## EEF1A lysine methyltransferase 1 (EEF1AKMT1), Homo sapiens

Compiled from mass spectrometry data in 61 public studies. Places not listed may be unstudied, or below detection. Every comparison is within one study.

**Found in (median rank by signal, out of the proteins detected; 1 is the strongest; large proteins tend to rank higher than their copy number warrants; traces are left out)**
• OPM-2 cells: #1900 of 8100 (1 study)
• MV4-11 cells: #3100 of 7400 (1 study)
• MCF-7 cells: #3400 of 8000 (3 studies, 3300 to 4700)
• RKO cells: #3000 of 5900 (1 study)
• iPSC-derived midbrain progenitor cells: #3200 of 6700 (1 study)
• A2780 cells: #3600 of 7300 (1 study)
• prostate cancer organoids: #3800 of 7100 (1 study)
• HEK293T cells: #4000 of 7400 (4 studies, 2000 to 5900)
• THP-1 cells: #3700 of 6100 (5 studies, 2600 to 4600)
• AML cells: #3900 of 6600 (1 study)
• lymphoma cell lines: #4600 of 9100 (1 study)
• PANC-1 cells: #4500 of 8400 (1 study)
• Jurkat cells: #4400 of 7500 (3 studies, 3600 to 4700)
• LNCaP cells: #4900 of 8800 (1 study)
• HEK293 Flp-In cells: #4900 of 8400 (1 study)
• PC-3 cells: #5000 of 9000 (1 study)
• U937 cells: #4600 of 7300 (1 study)
• HMy2.C1R cells: #4700 of 7700 (1 study)
• SK-N-BE(2) cells: #4700 of 7600 (1 study)
• medulloblastoma: #4800 of 7200 (1 study)
• PSN1 cells: #5400 of 8900 (1 study)
• MIA PaCa-2 cells: #4700 of 7000 (3 studies, 4200 to 5000)
• 1321N1 cells: #5900 of 11000 (1 study)
• K562 cells: #5200 of 7900 (2 studies, 4700 to 5600)
• HEK293 cells: #5400 of 8100 (7 studies, 3200 to 6700)
• MDA-MB-468 cells: #6200 of 11000 (1 study)
• HCT116 cells: #5600 of 8700 (3 studies, 5300 to 6900)
• mesenchymal stem cells: #5200 of 7500 (1 study)
• LP-1 cells: #5600 of 8100 (1 study)
• SW1463 cells: #6000 of 8600 (1 study)
• Huh7 cells: #6800 of 11000 (1 study)
• Merkel cell carcinoma xenograft tumor (Homo sapiens with Mus musculus): #7100 of 11000 (1 study)
• LS180 cells: #7200 of 11000 (1 study)
• colorectal tumor: #7000 of 10000 (1 study)

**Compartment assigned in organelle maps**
• cytosol: HEK293 cells

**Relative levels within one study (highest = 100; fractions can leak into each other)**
• thyroid cancer cells 100, kidney cancer cell lines 64, haematopoietic and lymphoid cancer cell lines 50, soft tissue cancer cell lines 46, down to upper aerodigestive tract cancer cell lines 17
• HCC2157 cells 100, BT-549 cells 85, MDA-MB-231 cells 69, HCC1937 cells 61, down to SUM185PE cells 52
• ALL-PO cells 100, Kasumi-2 cells 89, TANOUE cells 84, TMD5 cells 77, down to 697 cells 18
• NOMO-1 cells 100, MOLM-16 cells 59, K562 cells 31

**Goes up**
• primary B cells isolated from human peripheral blood and cultured; EBV infection (2 days) vs uninfected: 1.5-fold (n=3)
• primary B cells isolated from human peripheral blood and cultured; EBV infection (4 days) vs uninfected: 2.8-fold (n=3)
• primary B cells isolated from human peripheral blood and cultured; EBV infection (7 days) vs uninfected: 2.7-fold (n=3)
• primary B cells isolated from human peripheral blood and cultured; EBV infection (14 days) vs uninfected: 2.4-fold (n=3)
• primary B cells isolated from human peripheral blood and cultured; EBV infection (28 days) vs uninfected: 2.5-fold (n=3)
• embryoid bodies differentiated from human hi12 iPSCs vs human hi12 induced pluripotent stem cells; embryoid bodies vs iPSCs: 1.9-fold (n=3)
• human HAP1 wild-type cells; IFNγ vs untreated: 1.6-fold (n=3)
• H9 human embryonic stem cells differentiating into induced neurons by NGN2 induction; day 1 vs day 0 of neuronal differentiation: 2.9-fold (n=2)
• H9 human embryonic stem cells differentiating into induced neurons by NGN2 induction; day 2 vs day 0 of neuronal differentiation: 3.4-fold (n=2)
• H9 human embryonic stem cells differentiating into induced neurons by NGN2 induction; day 4 vs day 0 of neuronal differentiation: 4.4-fold (n=2)
• H9 human embryonic stem cells differentiating into induced neurons by NGN2 induction; day 6 vs day 0 of neuronal differentiation: 3.8-fold (n=2); this study has 3 more such comparisons
• human iPSC-derived cells carrying doxycycline-inducible NGN2, cultured feeder-free; day 14 of neuronal induction vs undifferentiated iPSCs: 1.8-fold (n=3)
• human KOLF2.1J iPSCs differentiated into neurons in culture; day 3 of neuronal differentiation vs undifferentiated iPSCs: 1.7-fold (n=5)
• human K029A melanoma cells; chronic BRAF-inhibitor resistant vs parental, both DMSO-treated: 4.1-fold (n=3)
• human K562 chronic myeloid leukemia cells and their imatinib-resistant derivative ImR; imatinib-resistant ImR vs parental K562, both drug-free: 3.4-fold (n=4)
• immortalized human KM155C25 skeletal muscle satellite cells; differentiation day 4 (96 h) vs proliferating myoblasts (day -1): 1.4-fold (n=3)
• human MCF7 breast cancer cells; long-term estrogen-deprived (LTED) vs parental, both serum-starved and unstimulated: 1.6-fold (n=3)
• human PANC-1 pancreatic cancer cells; RMC-7977 (168 h) vs DMSO: 1.7-fold (n=3)

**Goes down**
• human induced pluripotent stem cells 201B7 vs human dermal fibroblasts HDF1388 in culture; iPSC 201B7 vs parental dermal fibroblasts: 1.6-fold (n=3)
• human iPSC-derived cardiomyocytes; day 60 vs day 5 of maturation, wild type: quantified only in WT day 5 (n=3)
• human KOLF2.1J iPSCs differentiated into neurons in culture; day 28 of neuronal differentiation vs undifferentiated iPSCs: 1.7-fold (n=5)
• human LX2 hepatic stellate cells; A-83-01 vs no inhibitor, both with TGFb: 2-fold (n=3)

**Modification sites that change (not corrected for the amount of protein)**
• S2 phosphorylation (Q8WVE0): human retinal pigment epithelial cells; okadaic acid vs untreated: 1.3-fold lower (n=3)